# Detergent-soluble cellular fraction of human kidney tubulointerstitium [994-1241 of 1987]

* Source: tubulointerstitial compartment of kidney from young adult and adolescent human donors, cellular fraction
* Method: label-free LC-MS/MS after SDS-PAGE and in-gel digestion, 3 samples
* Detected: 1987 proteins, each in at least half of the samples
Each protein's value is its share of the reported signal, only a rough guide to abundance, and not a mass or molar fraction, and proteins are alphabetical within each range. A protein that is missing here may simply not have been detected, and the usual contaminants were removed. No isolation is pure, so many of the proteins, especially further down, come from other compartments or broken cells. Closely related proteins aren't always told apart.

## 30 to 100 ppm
* A0A1W2PNV4 (Actin-related protein 2/3 complex subunit 1A)
* A2M (Alpha-2-macroglobulin): annotated in: secreted
* AASS (Alpha-aminoadipic semialdehyde synthase, mitochondrial): annotated in: mitochondrion
* ABCB8 (CDNA FLJ37317 fis, clone BRAMY2017455, highly similar to Homo sapiens ATP-binding cassette protein M-ABC1 mRNA)
* ACE2 (Angiotensin-converting enzyme 2): annotated in: secreted and cell membrane
* ACTG1 (actin-like protein)
* ACTR1A (cDNA FLJ55002, highly similar to Alpha-centractin)
* ADGRF5 (Adhesion G protein-coupled receptor F5): annotated in: cell membrane
* ADH5 (S-(hydroxymethyl)glutathione dehydrogenase)
* ADPGK (ADP-dependent glucokinase): annotated in: secreted
* AGPAT5 (Agpat5 protein)
* AKR7A3 (Aldo-keto reductase family 7 member A3): annotated in: cytoplasm
* ALG5 (cDNA FLJ56758, highly similar to Dolichyl-phosphate beta-glucosyltransferase)
* AMBP (Protein AMBP): annotated in: secreted and endoplasmic reticulum
* AMN (Protein amnionless): annotated in: apical cell membrane and cell membrane
* ANK1 (Ankyrin-1): annotated in: cytoplasm and cytoskeleton
* ANK3 (Ankyrin-3): annotated in: cytoplasm and cytoskeleton
* ANO10 (Anoctamin-10): annotated in: cell membrane
* AP1G1 (cDNA FLJ46199 fis, clone TESTI4007965, highly similar to AP-1 complex subunit gamma-1)
* AP1M1 (cDNA FLJ14622 fis, clone NT2RP2000147, highly similar to Adaptor-related protein complex 1 mu-1 subunit)
* APCS (Serum amyloid P-component): annotated in: secreted
* APOA4 (Apolipoprotein A-IV): annotated in: secreted
* APP
* ARF6 (ARF6 protein)
* ARPC5L (Actin-related protein 2/3 complex subunit 5-like protein): annotated in: cytoplasm and cytoskeleton
* ARSD (Arylsulfatase D): annotated in: lysosome
* ASPN (Asporin)
* ATP6V1G1 (V-type proton ATPase subunit G 1): annotated in: apical cell membrane
* B4DJ30 (cDNA FLJ61290, highly similar to Neutral alpha-glucosidase AB)
* BANF1 (Barrier-to-autointegration factor): annotated in: nucleus and chromosome
* BAX (Apoptosis regulator BAX): annotated in: mitochondrion and cytoplasm
* BCKDK (Branched-chain alpha-ketoacid dehydrogenase kinase): annotated in: mitochondrion
* BPHL (Serine hydrolase BPHL): annotated in: mitochondrion
* BST2 (Bone marrow stromal antigen 2): annotated in: Golgi and cell membrane
* C14orf159 (C14orf159 protein)
* C22orf28 (3'-phosphate/5'-hydroxy nucleic acid ligase)
* C4B (Complement C4-B)
* CALHM5 (Calcium homeostasis modulator protein 5): annotated in: membrane
* CALU (cDNA FLJ14554 fis, clone NT2RM2001839, highly similar to Calumenin)
* CAND1 (Cullin-associated NEDD8-dissociated protein 1): annotated in: cytoplasm and nucleus
* CCT5 (cDNA FLJ50442, highly similar to T-complex protein 1 subunit epsilon)
* CD82 (tetraspanin)
* CDH13 (Cadherin-13): annotated in: cell membrane and cytoplasm
* CDS2 (phosphatidate cytidylyltransferase)
* CKMT1A (Creatine kinase U-type, mitochondrial): annotated in: mitochondrion
* CLDN4 (cDNA FLJ42082 fis, clone TCERX2000171, highly similar to CLAUDIN-4)
* CLIC4 (chloride intracellular channel protein)
* CLMN (Calmin): annotated in: membrane
* CLTRN (Collectrin): annotated in: cell membrane
* COPB1 (Coatomer subunit beta): annotated in: cytoplasm and Golgi
* COTL1 (Coactosin-like protein): annotated in: cytoplasm and cytoskeleton
* COX14 (Cytochrome c oxidase assembly protein COX14): annotated in: mitochondrion
* COX20 (Cytochrome c oxidase assembly protein COX20, mitochondrial): annotated in: mitochondrion
* CPNE2 (Copine-2): annotated in: cytoplasm and nucleus
* CRAT (Carnitine O-acetyltransferase): annotated in: endoplasmic reticulum and peroxisome
* CRYAA (Alpha-crystallin A chain): annotated in: cytoplasm and nucleus
* CSNK2A1 (Casein kinase II subunit alpha)
* CTSA (cDNA FLJ60397, highly similar to Lysosomal protective protein)
* CYFIP1 (cytoplasmic FMR1 interacting protein 1 isoform a)
* DAG1 (dystroglycan 1 (dystrophin-associated glycoprotein 1), isoform CRA_a)
* DDRGK1 (DDRGK domain-containing protein 1): annotated in: endoplasmic reticulum
* DDT (D-dopachrome decarboxylase): annotated in: cytoplasm
* DDX3X (ATP-dependent RNA helicase DDX3X): annotated in: cell membrane and nucleus
* DDX5 (cDNA FLJ53366, highly similar to Probable ATP-dependent RNA helicase DDX5)
* DECR2 (Peroxisomal 2,4-dienoyl-CoA reductase [(3E)-enoyl-CoA-producing]): annotated in: peroxisome
* DMAC2L (ATP synthase subunit s, mitochondrial): annotated in: mitochondrion
* DNAJA1 (DnaJ homolog subfamily A member 1): annotated in: membrane and cytoplasm
* DNPEP (aspartyl aminopeptidase, isoform CRA_b)
* DPM3 (Dpm3 protein)
* DPP6 (cDNA FLJ55680, highly similar to Dipeptidyl aminopeptidase-like protein 6)
* EFHD1 (EF-hand domain-containing protein D1): annotated in: mitochondrion
* EFNB1 (Ephrin-B1): annotated in: cell membrane and membrane raft
* EGFR (Receptor protein-tyrosine kinase)
* EIF2S3 (Eukaryotic translation initiation factor 2 subunit 3): annotated in: cytoplasm and cytosol
* EMC7 (Chromosome 15 open reading frame 24, isoform CRA_b)
* ERAP2 (aminopeptidase)
* ERG28 (Ergosterol biosynthetic protein 28 homolog): annotated in: endoplasmic reticulum
* ERLIN1 (Erlin-1): annotated in: endoplasmic reticulum
* ESAM (Endothelial cell-selective adhesion molecule): annotated in: cell junction and adherens junction
* EVA1B (Protein eva-1 homolog B): annotated in: membrane
* EXOC3L2 (Exocyst complex component 3-like protein 2)
* F8W031 (DUF3456 domain-containing protein)
* FABP3 (Fatty acid-binding protein, heart): annotated in: cytoplasm
* FAH (Fumarylacetoacetase)
* FAM3C (Protein FAM3C): annotated in: secreted and cytoplasmic vesicle
* FARP1 (FERM, ARHGEF and pleckstrin domain-containing protein 1): annotated in: cell membrane and synapse
* FKBP2 (Peptidyl-prolyl cis-trans isomerase FKBP2): annotated in: endoplasmic reticulum
* FKBP9 (Peptidyl-prolyl cis-trans isomerase FKBP9): annotated in: endoplasmic reticulum
* FMO4 (Dimethylaniline monooxygenase [N-oxide-forming] 4): annotated in: microsome membrane and endoplasmic reticulum
* FRAS1 (Extracellular matrix organizing protein FRAS1): annotated in: cell membrane
* FTH1 (ferritin)
* GALM (Galactose mutarotase): annotated in: cytoplasm
* GBA1 (Lysosomal acid glucosylceramidase): annotated in: lysosome
* GLDC (Glycine dehydrogenase (decarboxylating), mitochondrial): annotated in: mitochondrion
* GNB4 (Guanine nucleotide-binding protein subunit beta-4)
* GNPDA1 (Glucosamine-6-phosphate deaminase 1): annotated in: cytoplasm
* H2AC20 (Histone H2A type 2-C): annotated in: nucleus and chromosome
* H2AC21 (Histone H2A type 2-B): annotated in: nucleus and chromosome
* H3BN98 (40S ribosomal protein S15a)
* HDHD3 (haloacid dehalogenase-like hydrolase domain containing 3, isoform CRA_a)
* HEBP1 (Heme-binding protein 1): annotated in: cytoplasm
* HEXB (Beta-hexosaminidase subunit beta): annotated in: lysosome and cytoplasmic vesicle
* HINT2 (protein kinase C inhibitor-2)
* HIP1 (Huntingtin-interacting protein 1): annotated in: cytoplasm and nucleus
* HMGB1 (High mobility group protein B1)
* HMOX2 (Hmox2 protein)
* HNRNPA1 (Heterogeneous nuclear ribonucleoprotein A1)
* HNRNPA3 (Heterogeneous nuclear ribonucleoprotein A3): annotated in: nucleus
* HNRNPD (heterogeneous nuclear ribonucleoprotein D0)
* HNRNPH1 (Heterogeneous nuclear ribonucleoprotein H)
* HNRNPU (Heterogeneous nuclear ribonucleoprotein U)
* HPD (4-hydroxyphenylpyruvate dioxygenase): annotated in: cytoplasm and endoplasmic reticulum
* IDH3G (Isocitrate dehydrogenase)
* IGFBP7 (Insulin-like growth factor-binding protein 7): annotated in: secreted
* IGSF8 (Immunoglobulin superfamily member 8): annotated in: cell membrane
* IKBIP (Inhibitor of nuclear factor kappa-B kinase-interacting protein): annotated in: endoplasmic reticulum
* IL6ST (Interleukin-6 receptor subunit beta): annotated in: cell membrane and secreted
* IQGAP2 (Ras GTPase-activating-like protein IQGAP2)
* ITGA5 (cDNA FLJ77742, highly similar to Homo sapiens integrin, alpha 5 (fibronectin receptor, alpha polypeptide), mRNA)
* KDELR1 (ER lumen protein-retaining receptor 1): annotated in: Golgi and cytoplasmic vesicle
* KRT7 (Keratin, type II cytoskeletal 7): annotated in: cytoplasm
* KTN1 (Kinectin): annotated in: endoplasmic reticulum
* KYAT3 (Kynurenine--oxoglutarate transaminase 3)
* L2HGDH (cDNA FLJ76725, highly similar to Homo sapiens L-2-hydroxyglutarate dehydrogenase (L2HGDH), mRNA)
* LRBA (Lipopolysaccharide-responsive and beige-like anchor protein): annotated in: cell membrane and endoplasmic reticulum
* LSS (Lanosterol synthase): annotated in: endoplasmic reticulum
* LUM (Lumican): annotated in: secreted and extracellular space
* MAGOH (Protein mago nashi homolog): annotated in: nucleus and cytoplasm
* MARCHF5 (E3 ubiquitin-protein ligase MARCHF5): annotated in: mitochondrion and endoplasmic reticulum
* MKI67 (Proliferation marker protein Ki-67): annotated in: chromosome and nucleus
* MLYCD (Malonyl-CoA decarboxylase, mitochondrial): annotated in: cytoplasm and mitochondrion
* MMAA (Methylmalonic aciduria type A protein, mitochondrial): annotated in: mitochondrion and cytoplasm
* MPC1 (Mitochondrial pyruvate carrier 1): annotated in: mitochondrion
* MPST (3-mercaptopyruvate sulfurtransferase): annotated in: cytoplasm and mitochondrion
* MTHFD1 (C-1-tetrahydrofolate synthase, cytoplasmic): annotated in: cytoplasm
* MTX3 (Metaxin-3): annotated in: mitochondrion
* MYADM (Myeloid-associated differentiation marker): annotated in: membrane
* MYH14 (Myosin-14)
* MYL9 (Myosin regulatory light polypeptide 9): annotated in: cytoplasm and cytoskeleton
* NCKAP1 (Nck-associated protein 1): annotated in: cell membrane and cell projection
* NDC1 (Nucleoporin NDC1): annotated in: nucleus and nuclear pore complex
* NDUFAB1 (Acyl carrier protein, mitochondrial): annotated in: mitochondrion
* NFASC (Neurofascin): annotated in: cell membrane and cell junction
* NIT2 (Omega-amidase NIT2): annotated in: cytoplasm
* NME3 (Nucleoside diphosphate kinase 3): annotated in: mitochondrion and cytoplasm
* NPC2 (Epididymal secretory protein E1)
* NPEPPS (aminopeptidase)
* NPR1 (Atrial natriuretic peptide receptor 1): annotated in: membrane
* NSDHL (Sterol-4-alpha-carboxylate 3-dehydrogenase, decarboxylating): annotated in: endoplasmic reticulum and lipid droplet
* OAT (Ornithine aminotransferase, mitochondrial): annotated in: mitochondrion
* ODR4 (Protein odr-4 homolog): annotated in: membrane
* PCBP1 (Poly(rC)-binding protein 1): annotated in: nucleus and cytoplasm
* PCYT1A (Choline-phosphate cytidylyltransferase A): annotated in: cytoplasm and cytosol
* PDIA5 (Protein disulfide-isomerase A5): annotated in: endoplasmic reticulum
* PDLIM2 (PDZ and LIM domain protein 2): annotated in: cytoplasm and nucleus
* PGM1 (Phosphoglucomutase-1): annotated in: cytoplasm
* PI4K2A (Phosphatidylinositol 4-kinase type 2-alpha): annotated in: Golgi and membrane raft
* PICALM (cDNA FLJ75056, highly similar to Homo sapiens phosphatidylinositol binding clathrin assembly protein (PICALM), mRNA)
* PITRM1 (Presequence protease, mitochondrial): annotated in: mitochondrion
* PKP4 (Plakophilin-4): annotated in: cell junction and desmosome
* PLVAP (Plasmalemma vesicle-associated protein): annotated in: cell membrane and membrane
* PMPCA (Mitochondrial-processing peptidase subunit alpha): annotated in: mitochondrion
* PMPCB
* POFUT1 (GDP-fucose protein O-fucosyltransferase 1): annotated in: endoplasmic reticulum
* PREB (cDNA FLJ77763, highly similar to Homo sapiens prolactin regulatory element binding (PREB), mRNA)
* PRPF8 (Pre-mRNA-processing-splicing factor 8): annotated in: nucleus
* PSMA4 (Proteasome subunit alpha type)
* PSMA5 (Proteasome subunit alpha type)
* PSMA6 (Proteasome subunit alpha type-6): annotated in: cytoplasm and nucleus
* PSMB2 (Proteasome subunit beta type-2): annotated in: cytoplasm and nucleus
* PTGIS (prostacyclin synthase)
* PTGR1 (Prostaglandin reductase 1): annotated in: cytoplasm
* PTRF (cDNA FLJ53495, highly similar to Polymerase I and transcript release factor)
* PURA (Transcriptional activator protein Pur-alpha): annotated in: nucleus
* RAB5A (Ras-related protein Rab-5A): annotated in: cell membrane and early endosome membrane
* RAB8A (Ras-related protein Rab-8A): annotated in: cell membrane and Golgi
* RABL3 (Rab-like protein 3)
* RAP1A (Ras-related protein Rap-1A): annotated in: cell membrane and cytoplasm
* RAP2B (Uncharacterized protein DKFZp547A0616)
* RARS1 (Arginine--tRNA ligase, cytoplasmic): annotated in: cytoplasm and cytosol
* RBMX (RNA-binding motif protein, X chromosome)
* RHOT2 (Mitochondrial Rho GTPase 2): annotated in: mitochondrion
* RMDN1 (Regulator of microtubule dynamics protein 1): annotated in: cytoplasm and cytoskeleton
* RNH1 (Ribonuclease inhibitor): annotated in: cytoplasm and nucleus
* RPL12 (Large ribosomal subunit protein uL11): annotated in: cytoplasm
* RPL18 (60S ribosomal protein L18)
* RPL22 (60S ribosomal protein L22)
* RPL9 (Large ribosomal subunit protein uL6): annotated in: cytoplasm
* RPS10 (Small ribosomal subunit protein eS10): annotated in: cytoplasm and nucleus
* RPS3 (Small ribosomal subunit protein uS3): annotated in: cytoplasm and nucleus
* RPS5 (40S ribosomal protein S5)
* RUSF1 (RUS1 family protein C16orf58)
* S100A10 (Protein S100-A10)
* S100A11 (Protein S100-A11): annotated in: cytoplasm and nucleus
* S6BGD6 (IgG L chain)
* SAR1A (SARA1 protein)
* SARS2 (Serine--tRNA ligase, mitochondrial)
* SCAMP1 (secretory carrier-associated membrane protein)
* SCAMP2 (Secretory carrier-associated membrane protein 2): annotated in: Golgi and recycling endosome membrane
* SCAMP3 (Secretory carrier-associated membrane protein 3): annotated in: membrane
* SCO1 (Protein SCO1 homolog, mitochondrial)
* SEC61G (Protein transport protein Sec61 subunit gamma): annotated in: endoplasmic reticulum
* SEPSECS (O-phosphoseryl-tRNA(Sec) selenium transferase)
* SF3B1 (Splicing factor 3B subunit 1): annotated in: nucleus
* SLC16A7 (monocarboxylate transporter 2)
* SLC1A5 (Neutral amino acid transporter B(0)): annotated in: cell membrane and melanosome
* SLC22A12 (Solute carrier family 22 member 12): annotated in: apical cell membrane
* SLC22A2 (Solute carrier family 22 member 2): annotated in: basolateral cell membrane and basal cell membrane
* SLC2A2 (Solute carrier family 2, facilitated glucose transporter member 2): annotated in: cell membrane
* SLC30A9 (cDNA, FLJ93277, highly similar to Homo sapiens solute carrier family 30 (zinc transporter), member 9(SLC30A9), mRNA)
* SLC33A1 (Acetyl-coenzyme A transporter 1): annotated in: endoplasmic reticulum
* SLC36A2 (Proton-coupled amino acid transporter 2): annotated in: cell membrane and endoplasmic reticulum
* SLC39A14 (Metal cation symporter ZIP14): annotated in: cell membrane and apical cell membrane
* SNRNP200 (SNRNP200 protein)
* SNRPB (Small nuclear ribonucleoprotein-associated protein)
* SNRPE (Small nuclear ribonucleoprotein E): annotated in: cytoplasm and cytosol
* SNTB2 (Beta-2-syntrophin): annotated in: membrane and cytoplasmic vesicle
* SOD1 (Superoxide dismutase [Cu-Zn]): annotated in: cytoplasm and nucleus
* SPRYD4 (SPRY domain-containing protein 4)
* SRP14 (Signal recognition particle 14 kDa protein): annotated in: cytoplasm
* SRP9 (Signal recognition particle 9 kDa protein): annotated in: cytoplasm
* STIM1 (STIM1)
* STING1 (Stimulator of interferon genes protein): annotated in: endoplasmic reticulum and cytoplasm
* SURF1 (Surfeit locus protein 1): annotated in: mitochondrion
* SUSD2 (Sushi domain-containing protein 2): annotated in: cell membrane
* TACSTD2 (Tumor-associated calcium signal transducer 2): annotated in: membrane
* TAGLN2 (Transgelin-2)
* TAP2
* TBXAS1 (cDNA FLJ58823, highly similar to Thromboxane-A synthase)
* TGFBI (Transforming growth factor-beta-induced protein ig-h3): annotated in: secreted and extracellular space
* TIMM23 (Mitochondrial import inner membrane translocase subunit Tim23): annotated in: mitochondrion
* TIMM9 (Mitochondrial import inner membrane translocase subunit Tim9): annotated in: mitochondrion
* TJP1 (Tight junction protein ZO-1)
* TMCO1 (Calcium load-activated calcium channel)
* TMEM11 (Transmembrane protein 11, mitochondrial): annotated in: mitochondrion
* TMEM120A (Transmembrane protein 120A): annotated in: cell membrane and nucleus
* TMEM214 (TMEM214 protein)
* TMLHE (Trimethyllysine dioxygenase, mitochondrial): annotated in: mitochondrion
* TNC (tenascin C (hexabrachion), isoform CRA_a)
* TPM1 (Tropomyosin alpha-1 chain): annotated in: cytoplasm and cytoskeleton
* TSPAN4 (Tetraspanin-4)
* UFSP2 (Ufm1-specific protease 2): annotated in: endoplasmic reticulum and cytoplasm
* UGDH (UDP-glucose 6-dehydrogenase)
* UTRN (Utrophin): annotated in: postsynaptic cell membrane and cytoplasm
* VAMP5 (Vesicle-associated membrane protein 5): annotated in: cell membrane and endomembrane system
* VPS35 (Vacuolar protein sorting-associated protein 35): annotated in: cytoplasm and membrane
* WFS1 (Wolframin): annotated in: endoplasmic reticulum and cytoplasmic vesicle
* YWHAQ (14-3-3 protein theta): annotated in: cytoplasm